VIT_09s0002g04360 (Cyanobacterial aminoacyl-tRNA synthetase CAAD domain-containing protein), Vitis vinifera

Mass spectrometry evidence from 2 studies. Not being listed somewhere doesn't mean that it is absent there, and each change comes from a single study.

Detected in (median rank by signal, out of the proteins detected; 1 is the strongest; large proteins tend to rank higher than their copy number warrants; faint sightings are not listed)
- young leaf — no. 630 of 2400 (1 study)
- leaf (Vitis vinifera with Grapevine red blotch virus) — no. 740 of 3000 (1 study)
- young leaf (Vitis vinifera with Grapevine red blotch virus) — no. 670 of 2400 (1 study)
- leaf — no. 810 of 2900 (1 study)
- berry mesocarp — no. 680 of 1400 (1 study)

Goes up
- veraison vs pre-veraison — berry mesocarp of Niagara Rosada grapevine — 1.7-fold (n=3)

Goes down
- post-veraison vs veraison — berry mesocarp of Niagara Rosada grapevine — 1.9-fold (n=3)